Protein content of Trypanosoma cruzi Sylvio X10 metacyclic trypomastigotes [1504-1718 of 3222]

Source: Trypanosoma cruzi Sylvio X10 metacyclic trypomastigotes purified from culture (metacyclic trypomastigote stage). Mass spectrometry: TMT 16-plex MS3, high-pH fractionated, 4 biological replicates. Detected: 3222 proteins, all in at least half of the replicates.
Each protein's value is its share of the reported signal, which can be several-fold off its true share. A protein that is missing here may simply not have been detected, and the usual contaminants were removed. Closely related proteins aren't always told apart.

1504. TCDM_14514, RNA polymerase-like protein [V5BGQ6]  120 ppm
1505. TCDM_05804, Intergrin alpha chain protein [V5AXZ0]  120 ppm
1506. C3747_23g134, Uncharacterized protein [A0A2V2X8N0]  120 ppm
1507. C4B63_7g376, Uncharacterized protein [A0A2V2VXX5]  120 ppm
1508. C4B63_23g40, Putative mitochondrial protein 99 [A0A2V2VEZ3]  120 ppm
1509. C4B63_216g34, Uncharacterized protein [A0A2V2UN02]  120 ppm
1510. C4B63_128g56, Putative Nudix hydrolase 2 [A0A2V2USQ0]  120 ppm
1511. C3747_120g133, Uncharacterized protein [A0A2V2WCS4]  120 ppm
1512. C4B63_150g36, Putative membrane-bound acid phosphatase 2 [A0A2V2UR70]  120 ppm
1513. C4B63_47g81, Uncharacterized protein [A0A2V2V748]  120 ppm
1514. TCDM_04779, Chromatin binding protein [V5BPT3]  120 ppm
1515. C4B63_8g47, Putative telomerase component [A0A2V2VVD5]  120 ppm
1516. TCDM_08446, Protein disulfide isomerase [V5ASA4]  120 ppm
1517. C4B63_2g388, Protein HGH1 homolog [A0A2V2W2G4]  120 ppm
1518. C4B63_18g171, Putative ATP synthase, epsilon chain [A0A2V2VK02]  120 ppm
1519. C3747_136g78, Ras-related protein Rab-14 [A0A2V2W9E7]  120 ppm
1520. TCDM_01142, Protein kinase [V5BQE9]  120 ppm
1521. Tc00.1047053508257.150, Small nuclear ribonucleoprotein Sm D3 [Q4DX43]  120 ppm
1522. C4B63_85g68, Putative heat shock protein 70 (Hsp70) [A0A2V2UUL6]  120 ppm
1523. TCDM_03291, Uncharacterized protein [V5BP81]  120 ppm
1524. C4B63_2g396, Uncharacterized protein [A0A2V2W272]  120 ppm
1525. C3747_107g50, Putative retrotransposon hot spot (RHS) protein [A0A2V2WFI9]  120 ppm
1526. TCDM_02558, Cytoskeleton associated protein [V5BLI8]  120 ppm
1527. C3747_104g663c, 40S ribosomal protein S14 [A0A2V2VW15]  120 ppm
1528. C4B63_2g1360c, Glycine cleavage system H protein [A0A2V2W1V7]  120 ppm
1529. TCDM_06586, Uncharacterized protein [V5AWG2]  120 ppm
1530. ECC02_001237, Uncharacterized protein [A0A7J6YFE1]  120 ppm
1531. C4B63_23g208, Putative RNA polymerase-associated protein CTR9 [A0A2V2VFB3]  120 ppm
1532. C4B63_78g39, Putative RNA-editing complex protein [A0A2V2UZI5]  120 ppm
1533. TCDM_02024, SUI1 domain-containing protein [V5BN78]  120 ppm
1534. Tc00.1047053510877.120, NADPH-dependent FMN/FAD containing oxidoreductase, putative [Q4DPU7]  120 ppm
1535. C4B63_18g252, Uncharacterized protein [A0A2V2VJS5]  120 ppm
1536. C4B63_52g30, Uncharacterized protein [A0A2V2V0V5]  120 ppm
1537. C4B63_224g23, Putative metacaspase [A0A2V2UKA7]  120 ppm
1538. C4B63_81g92, Phosphomannomutase [A0A2V2UYV6]  120 ppm
1539. TCDM_04340, Uncharacterized protein [V5BGV3]  120 ppm
1540. C4B63_13g263, Mannosyltransferase [A0A2V2VUR3]  120 ppm
1541. C4B63_442g10, Cilia- and flagella-associated protein 299 [A0A2V2UGA2]  120 ppm
1542. C4B63_25g105, Putative ATP-dependent helicase [A0A2V2VF05]  120 ppm
1543. TCDM_04448, Uncharacterized protein [V5BQS6]  120 ppm
1544. C4B63_26g146, Putative retrotransposon hot spot (RHS) protein [A0A2V2VH58]  120 ppm
1545. TCDM_05286, Mitochondrial carrier protein [V5BNM4]  120 ppm
1546. Tc00.1047053508837.74, Small GTP-binding protein Rab18, putative [Q4DUG2]  120 ppm
1547. C4B63_243g4, Present in the outer mitochondrial membrane proteome 37 [A0A2V2ULW8]  120 ppm
1548. C4B63_151g48, Putative retrotransposon hot spot (RHS) protein [A0A2V2UTL0]  120 ppm
1549. C4B63_42g193, Putative ama1 protein [A0A2V2VBE4]  120 ppm
1550. C4B63_6g98, RNA uridylyltransferase [A0A2V2VW64]  110 ppm
1551. C4B63_19g207, Putative calpain-like cysteine peptidase [A0A2V2VIN5]  110 ppm
1552. TCDM_08186, Leucine-rich repeat-containing protein 51 [V5B895]  110 ppm
1553. C4B63_4g467, CH-like domain-containing protein [A0A2V2VZW6]  110 ppm
1554. Tc00.1047053509671.110, Uncharacterized protein [Q4DJZ1]  110 ppm
1555. C4B63_127g61, RING-type domain-containing protein [A0A2V2UQC8]  110 ppm
1556. TCDM_11033, Retrotransposon hot spot (RHS) protein [V5BAG1]  110 ppm
1557. C4B63_196g30, MATH domain-containing protein [A0A2V2UKU8]  110 ppm
1558. C3747_150g10, 200 kDa antigen p200 [A0A2V2W821]  110 ppm
1559. C4B63_8g509, Cilia- and flagella-associated protein 61 N-terminal domain-containing protein [A0A2V2VTN8]  110 ppm
1560. Tc00.1047053509999.70, Uncharacterized protein [Q4DKK7]  110 ppm
1561. Tc00.1047053506289.40, Uncharacterized protein [Q4DVZ8]  110 ppm
1562. MOQ_008779, Glutamamyl carboxypeptidase, putative,metallo-peptidase, clan MH, family M18, putative [K2MJZ2]  110 ppm
1563. C4B63_162g21, Putative retrotransposon hot spot protein (RHS,) [A0A2V2UQH8]  110 ppm
1564. C4B63_32g213, Uncharacterized protein [A0A2V2VAN1]  110 ppm
1565. C3747_9g255, Putative calpain-like cysteine peptidase [A0A2V2XLI0]  110 ppm
1566. MOQ_009355, Uncharacterized protein [K2MMN2]  110 ppm
1567. C3747_12g339, Putative U5 small nuclear ribonucleoprotein component [A0A2V2XD82]  110 ppm
1568. TCDM_00274, Flagellum attachment zone protein 19 [V5C216]  110 ppm
1569. Tc00.1047053510101.70, Pretranslocation protein, alpha subunit, putative [Q4E3Q0]  110 ppm
1570. ECC02_007353, Tyrosine aminotransferase [A0A7J6XZQ2]  110 ppm
1571. C4B63_31g169, VWFA domain-containing protein [A0A2V2VEF7]  110 ppm
1572. C3747_412g78c, Putative DNA-directed RNA polymerase subunit [A0A2V2UXL2]  110 ppm
1573. C4B63_30g174, Tetratricopeptide repeat [A0A2V2VB90]  110 ppm
1574. C4B63_84g25, Putative sterol C-24 reductase [A0A2V2UU05]  110 ppm
1575. C4B63_56g59, Leucine-rich repeat protein (LRRP) [A0A2V2UZH9]  110 ppm
1576. TCDM_08273, Nuclear pore protein [V5BCK1]  110 ppm
1577. TCDM_07969, Kinesin [V5B8X9]  110 ppm
1578. C4B63_17g115, Putative ADP-ribosylation factor GTPase activating protein 1 [A0A2V2VRP2]  110 ppm
1579. C3747_336g6, Putative monoglyceride lipase [A0A2V2V7G4]  110 ppm
1580. TCDM_07252, Coatomer beta subunit [V5DB39]  110 ppm
1581. TCDM_01902, glutamine--fructose-6-phosphate transaminase (isomerizing) [V5DPM3]  110 ppm
1582. TCDM_07607, Nascent polypeptide-associated complex subunit beta [V5BE97]  110 ppm
1583. C3747_61g192, Putative monothiol glutaredoxin [A0A2V2WRT5]  110 ppm
1584. TCDM_01736, NadR/Ttd14 AAA domain-containing protein [V5BNU1]  110 ppm
1585. TCDM_02209, Conserved oligomeric Golgi complex subunit 2 [V5DND8]  110 ppm
1586. C4B63_31g56, Putative phosphoglycerate mutase protein [A0A2V2VAN4]  110 ppm
1587. TCDM_00502, non-specific serine/threonine protein kinase [V5DTI3]  110 ppm
1588. p23B, p23B protein [A0A2V2V721]  110 ppm
1589. TCDM_00571, Extracellular receptor [V5C1V3]  110 ppm
1590. ECC02_003939, Thioredoxin domain-containing protein [A0A7J6Y972]  110 ppm
1591. C4B63_11g491, Trypanothione synthetase [A0A2V2VT50]  110 ppm
1592. C4B63_11g79, Translation elongation factor KOW-like domain-containing protein [A0A2V2VSD6]  110 ppm
1593. MOQ_009016, Guide RNA binding protein [K2LX98]  110 ppm
1594. TCDM_07007, Uncharacterized protein [V5DBH6]  110 ppm
1595. C3747_90g160, Uncharacterized protein [A0A2V2WKN1]  110 ppm
1596. C3747_10g328, NADAR domain-containing protein [A0A2V2XH33]  110 ppm
1597. C4B63_4g473, CYTH domain-containing protein [A0A2V2VYN0]  110 ppm
1598. C3747_121g20, Putative heat shock protein Hsp20 [A0A2V2WCE4]  110 ppm
1599. TCDM_01633, Present in the outer mitochondrial membrane proteome 13 [V5DQE7]  110 ppm
1600. C4B63_2g214, Uncharacterized protein [A0A2V2W223]  110 ppm
1601. TCDM_02461, Ubiquitin carboxyl-terminal hydrolase [V5DMT5]  110 ppm
1602. Tc00.1047053510667.120, galactokinase [Q4DFH6]  110 ppm
1603. TCDM_01274, Nicalin [V5BPU6]  110 ppm
1604. TCDM_03179, TATA-binding protein interacting (TIP20) domain-containing protein [V5B4D8]  110 ppm
1605. C4B63_20g61, Uncharacterized protein [A0A2V2VI85]  110 ppm
1606. Tc00.1047053506327.30, SCD domain-containing protein [Q4DBG8]  110 ppm
1607. Tc00.1047053509875.170, Protein-serine/threonine kinase [Q4E0C6]  110 ppm
1608. Tc00.1047053510105.210, Mitochondrial ATP-dependent zinc metallopeptidase, putative [Q4DZT3]  110 ppm
1609. TCDM_05635, Uncharacterized protein [V5AYG0]  110 ppm
1610. C3747_81g80, NLE domain-containing protein [A0A2V2WKU8]  110 ppm
1611. Tc52, Thiol transferase Tc52 [Q7Z0B6]  110 ppm
1612. C4B63_123g35, HEAT repeat-containing protein 1 [A0A2V2UQP6]  110 ppm
1613. C4B63_17g198, DUF4200 domain-containing protein [A0A2V2VL77]  110 ppm
1614. ECC02_008035, GMP synthase (glutamine-hydrolyzing) [A0A7J6XWY3]  110 ppm
1615. C4B63_41g197, Integral membrane bound transporter domain-containing protein [A0A2V2V8K2]  110 ppm
1616. C4B63_2g105, Uncharacterized protein [A0A2V2W1J0]  110 ppm
1617. TCDM_05391, Elongation of fatty acids protein [V5BIX9]  110 ppm
1618. Tc00.1047053507023.230, Splicing factor 3A, putative [Q4DZ62]  110 ppm
1619. C4B63_38g80, Uncharacterized protein [A0A2V2V772]  110 ppm
1620. TCDM_03461, Hook complex protein, conserved [V5B3J6]  110 ppm
1621. C4B63_133g50, Flagellar Member 3 [A0A2V2UPR8]  110 ppm
1622. TCDM_14444, Vesicle-associated membrane protein [V5BFM1]  110 ppm
1623. TCDM_14369, Ubiquitin [V5BFY9]  110 ppm
1624. C4B63_8g505, ER membrane protein complex subunit 7 beta-sandwich domain-containing protein [A0A2V2VU91]  110 ppm
1625. C4B63_25g321, Uncharacterized protein [A0A2V2VDJ2]  110 ppm
1626. C4B63_42g221, Kinesin-like protein [A0A2V2V961]  110 ppm
1627. Tc00.1047053506885.390, AMP deaminase [Q4E4G2]  110 ppm
1628. C4B63_17g80, TNase-like domain-containing protein [A0A2V2VRL9]  110 ppm
1629. Tc00.1047053504717.10, Divalent cation tolerance protein, putative [Q4CR56]  110 ppm
1630. C4B63_2g92, Uncharacterized protein [A0A2V2W1I0]  110 ppm
1631. C4B63_295g27, Putative 60S ribosomal protein L6 [A0A2V2UMY7]  110 ppm
1632. C4B63_83g84, Uncharacterized protein [A0A2V2UUX3]  110 ppm
1633. C4B63_39g311, Nucleoporin [A0A2V2V9D5]  110 ppm
1634. G0Z1J9, Flagellum-adhesion glycoprotein  110 ppm
1635. C4B63_104g103, Putative zinc transporter [A0A2V2UUY8]  110 ppm
1636. C4B63_193g13, Nodulin-like domain-containing protein [A0A2V2UKU3]  110 ppm
1637. Tc00.1047053510579.70, Nascent polypeptide associated complex subunit, putative [Q4D9L7]  110 ppm
1638. TCDM_08270, inositol-3-phosphate synthase [V5B836]  110 ppm
1639. C3747_19g123, Putative selenophosphate synthetase [A0A2V2VQT4]  110 ppm
1640. TCDM_01425, Ras-related protein Rab-28 [V5BU30]  110 ppm
1641. C4B63_52g164, Uncharacterized protein [A0A2V2V1F8]  110 ppm
1642. C4B63_15g7, Protein kinase domain-containing protein [A0A2V2VSZ6]  110 ppm
1643. Tc00.1047053506235.10, Eukaryotic translation initiation factor 5B [Q4CSK4]  100 ppm
1644. C4B63_26g188, Prostaglandin F2alpha synthase [A0A2V2VDT1]  100 ppm
1645. C4B63_13g258, Protein MEMO1 [A0A2V2VNP9]  100 ppm
1646. C4B63_6g487, Uncharacterized protein [A0A2V2VX08]  100 ppm
1647. TCDM_06598, Retrotransposon hot spot (RHS) protein [V5DCD0]  100 ppm
1648. C3747_92g123, Alanine--tRNA ligase [A0A2V2WI21]  100 ppm
1649. Tc00.1047053509719.40, Cytochrome P450, putative [Q4D7J7]  100 ppm
1650. C3747_22g57, IQ and ubiquitin-like domain-containing protein [A0A2V2X717]  100 ppm
1651. C4B63_30g231, Bifunctional dihydrofolate reductase-thymidylate synthase [Q8T5T8]  100 ppm
1652. C4B63_128g49, RNA helicase [A0A2V2UQA8]  100 ppm
1653. TCDM_05557, ATP-dependent RNA helicase [V5BDX9]  100 ppm
1654. C3747_2g257, Plastid-encoded RNA polymerase subunit alpha [A0A2V2XM69]  100 ppm
1655. TCDM_08112, Protein transport protein Sec24C [V5D902]  100 ppm
1656. C4B63_97g37, Plasma membrane ATPase [A0A2V2UT82]  100 ppm
1657. C4B63_131g51, Putative retrotransposon hot spot protein (RHS) [A0A2V2UQ07]  100 ppm
1658. C3747_33g1455c, Uncharacterized protein [A0A2V2X1R6]  100 ppm
1659. C4B63_80g16, Uncharacterized protein [A0A2V2UVF6]  100 ppm
1660. TCDM_03456, Ubiquitin thioesterase OTU [V5B3J2]  100 ppm
1661. C4B63_14g5, Putative hexose transporter [A0A2V2VML3]  100 ppm
1662. C4B63_58g145, Putative R27-2 protein [A0A2V2V5P0]  100 ppm
1663. TCDM_01806, Uncharacterized protein [V5BTL6]  100 ppm
1664. C4B63_338g16, Putative cell cycle sequence binding phosphoprotein (RBP33) [A0A2V2UKK9]  100 ppm
1665. C4B63_14g103, AP complex subunit beta [A0A2V2VTW7]  100 ppm
1666. C4B63_2g757, U2A'/phosphoprotein 32 family A C-terminal domain-containing protein [A0A2V2W310]  100 ppm
1667. Tc00.1047053509857.10, Swiss Army Knife RNA repair protein HAD domain-containing protein [Q4D2J8]  100 ppm
1668. C4B63_249g22, Putative dihydrolipoamide dehydrogenase [A0A2V2UJL0]  100 ppm
1669. C3747_73g169, Putative TPR-repeat-containing chaperone protein DNAJ [A0A2V2WNC8]  100 ppm
1670. C3747_41g197, Putative tyrosine aminotransferase [A0A2V2WZ45]  100 ppm
1671. Tc00.1047053506957.110, SNF-7-like protein, putative [Q4DKZ2]  100 ppm
1672. C4B63_7g325, Putative ankyrin [A0A2V2VVJ1]  100 ppm
1673. Tc00.1047053510187.470, Transmembrane protein [Q4E4A4]  100 ppm
1674. C3747_89g172, Importin subunit alpha [A0A2V2WKV4]  100 ppm
1675. Tc00.1047053508827.70, 40S ribosomal protein S17, putative [Q4DK40]  100 ppm
1676. C4B63_41g144, Putative CCR4-NOT transcription complex subunit 2 [A0A2V2V5T1]  100 ppm
1677. TCDM_05902, PX domain-containing protein [V5BMA1]  100 ppm
1678. C4B63_42g81, Putative DREV methyltransferase [A0A2V2V572]  100 ppm
1679. C3747_19g72, Kinetoplast DNA-associated protein [A0A2V2X9Q7]  100 ppm
1680. C4B63_61g133, Putative kinesin [A0A2V2UYH0]  100 ppm
1681. C3747_1g707, Putative 60S ribosomal subunit protein L31 [A0A2V2XMC8]  100 ppm
1682. Tc00.1047053509767.70, V-type proton ATPase subunit a [Q4DSC7]  100 ppm
1683. C4B63_4g233, PhoD-like phosphatase metallophosphatase domain-containing protein [A0A2V2W298]  99 ppm
1684. TCDM_00752, SUI1 domain-containing protein [V5C0H7]  99 ppm
1685. TCDM_04803, Abnormal spindle-like microcephaly-associated protein ASH domain-containing protein [V5BKC9]  99 ppm
1686. C4B63_483g4, Putative retrotransposon hot spot (RHS) protein [A0A2V2UHC3]  99 ppm
1687. TCDM_03151, Proliferating cell nuclear antigen [V5DL99]  99 ppm
1688. C3747_470g2, Dynein axonemal intermediate chain 4 [A0A2V2UU51]  99 ppm
1689. Tc00.1047053510655.40, Uncharacterized protein [Q4DFY6]  99 ppm
1690. Tc00.1047053509351.4, Ribosomal protein L38, putative [Q4CM76]  99 ppm
1691. C3747_101g86, Uncharacterized protein [A0A2V2WFY7]  98 ppm
1692. TCDM_03848, Uncharacterized protein [V5B2K0]  98 ppm
1693. C3747_152g81, Putative agmatinase [A0A2V2W6X6]  98 ppm
1694. TCDM_14166, Clathrin heavy chain [V5DR87]  98 ppm
1695. Tc00.1047053506733.50, Actin-like protein, putative [Q4DIH7]  98 ppm
1696. TCDM_13772, Uncharacterized protein [V5B4N0]  98 ppm
1697. C3747_47g91, EF-hand domain-containing protein [A0A2V2WXG8]  98 ppm
1698. C3747_60g68, guanylate kinase [A0A2V2WRZ2]  97 ppm
1699. C3747_140g34, Uncharacterized protein [A0A2V2W8S7]  97 ppm
1700. C4B63_212g12, ATPase ASNA1 homolog [A0A2V2UKQ9]  97 ppm
1701. C4B63_271g10, Hook complex protein, conserved [A0A2V2UI95]  97 ppm
1702. C3747_283g20, Protein kinase domain [A0A2V2VIE7]  97 ppm
1703. C3747_359g8, Putative syntaxin [A0A2V2V2R4]  97 ppm
1704. TCDM_00773, RNA helicase [V5C0I9]  96 ppm
1705. C4B63_2g43, Short-chain dehydrogenase [A0A2V2W116]  96 ppm
1706. G0Z1N6, Nucleoplasmin-like domain-containing protein  96 ppm
1707. Tc00.1047053506755.160, AAA ATPase, putative [Q4DWK0]  96 ppm
1708. C4B63_155g17, Putative trans-sialidase, Group II [A0A2V2UQZ3]  96 ppm
1709. C4B63_24g218, PQ loop repeat protein [A0A2V2VFN2]  96 ppm
1710. TCDM_10054, Uncharacterized protein [V5B8F4]  96 ppm
1711. C4B63_48g140, Leucine-rich repeat protein (LRRP) [A0A2V2V597]  96 ppm
1712. C4B63_2g311, Uncharacterized protein [A0A2V2W4P0]  96 ppm
1713. C3747_9g393, Uncharacterized protein [A0A2V2XL84]  96 ppm
1714. Tc00.1047053508965.70, CSD domain-containing protein [Q4DL89]  95 ppm
1715. C3747_181g50, Putative GTP-binding protein [A0A2V2W5R5]  95 ppm
1716. C3747_2g537, Glycylpeptide N-tetradecanoyltransferase [A0A2V2XL69]  95 ppm
1717. C3747_13g41, Putative arginine N-methyltransferase [A0A2V2XDA0]  95 ppm
1718. Tc00.1047053508689.20, RRM domain-containing protein [Q4CUG4]  95 ppm